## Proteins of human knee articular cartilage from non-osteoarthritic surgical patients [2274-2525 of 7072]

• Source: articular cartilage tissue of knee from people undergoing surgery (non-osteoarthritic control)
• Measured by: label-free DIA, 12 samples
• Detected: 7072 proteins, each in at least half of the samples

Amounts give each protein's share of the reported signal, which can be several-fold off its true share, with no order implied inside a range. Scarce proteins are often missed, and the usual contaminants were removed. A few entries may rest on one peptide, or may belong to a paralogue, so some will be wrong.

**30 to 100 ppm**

• AASS
• ABI3
• ACAD8
• ACAD9
• ACBD3
• ACKR3
• ACP2
• ACSF2
• ACSS2
• ACY1
• AIF1
• AIFM2
• AIMP1
• ALG11
• AMT
• ANKFY1
• ANP32E
• ANXA3
• AP1G1
• API5
• ARGLU1
• ATAD3A
• ATOX1
• ATP2B1
• ATP6V1D
• BAG1
• BAG2
• BCAT2
• BDH1
• BIN1
• BLMH
• BMP5
• CANT1
• CARD19
• CARM1
• CCDC22
• CCDC47
• CD209
• CDH5
• CFAP20
• CLIC5
• CMTM6
• COMMD2
• COMMD3
• CORO2B
• CPSF7
• CREG1
• CRKL
• CTPS2
• CTSF
• CUL3
• CUTC
• DAG1
• DAPK2
• DARS2
• DBT
• DDX6
• DMAC2L
• DNAJB2
• DPYD
• DRAP1
• EBP
• EFTUD2
• EIF3F
• ELMO1
• EMC4
• EML2
• EML4
• ENDOD1
• ENTPD1
• EXT2
• FARSA
• FCGR2B
• FKBP4
• FN3K
• FZD7
• G3BP1
• GALNT2
• GART
• GCA
• GFPT2
• GIMAP4
• GIMAP7
• GJA1
• GMPPA
• GMPPB
• GMPR2
• GNPNAT1
• GP1BB
• GPAM
• GPC4
• GPD2
• GSTT1
• GYPC
• H1-2
• HDDC3
• HIKESHI
• HLA-DPB1
• HMGB3
• HPGDS
• HSDL2
• HSPB6
• HTATIP2
• IGFBP7
• IGHV1-3
• IGLV6-57
• IGSF8
• ITGA6
• JAGN1
• KDSR
• KLC1
• KRT8
• KYNU
• LEO1
• LGI4
• LIMA1
• LIPA
• LMAN2L
• LMCD1
• LONP1
• LOX
• LPL
• LRG1
• LRRC57
• LRRFIP1
• LRRFIP2
• LYVE1
• LZIC
• MAGOHB
• MAP1B
• MAP2K4
• MAT2B
• MBL2
• MCEE
• MMP13
• MNDA
• MOB1A
• MOB4
• MPP1
• MRPL58
• MSI2
• MTCH1
• MYO6
• MYOZ1
• NAGA
• NASP
• NCSTN
• NDUFAF5
• NDUFS7
• NFIA
• NHERF2
• NHLRC2
• NIBAN1
• NIT2
• NMT1
• NRM
• NSFL1C
• NT5C
• NT5DC1
• NTMT1
• NTN1
• NUDT4
• NUMA1
• OPA1
• PAMR1
• PBXIP1
• PCYT1A
• PDPR
• PDXDC1
• PIR
• PLAAT3
• PLAC9
• POFUT2
• PPP1R3D
• PPP3CB
• PPP5C
• PPT1
• PRKCA
• PRPSAP2
• PSMD10
• PSMF1
• PTGES2
• PTGFRN
• PTPN6
• PTPRC
• RAB33B
• RAB4A
• RAB9A
• RANBP3
• RAP2B
• RBP7
• RDH11
• RDH5
• RENBP
• RETREG2
• ROCK2
• SAE1
• SCARA5
• SCP2
• SCPEP1
• SDF4
• SEC23IP
• SEC24D
• SELENOT
• SEMA3B
• SEPHS1
• SEPTIN10
• SERF2
• SERPINE1
• SF3A1
• SF3A3
• SHMT1
• SLC1A4
• SLC25A12
• SLC38A3
• SNRPB2
• SNTB1
• SNX27
• SOST
• SPATS2L
• SRC
• SRP68
• SRPRA
• STEAP3
• STXBP1
• SUGT1
• SWAP70
• TBC1D7
• TCEAL3
• TES
• THBS2
• TIPRL
• TM9SF3
• TMED4
• TMEM126A
• TMEM231
• TMEM65
• TMX3
• TMX4
• TNFAIP6
• TOLLIP
• TOMM40
• TRIM25
• TSPAN15
• TSPAN9
• UBTF
• UNC93B1
• VAMP8
• VPS13C
• VPS37B
• VPS4B
• ZHX3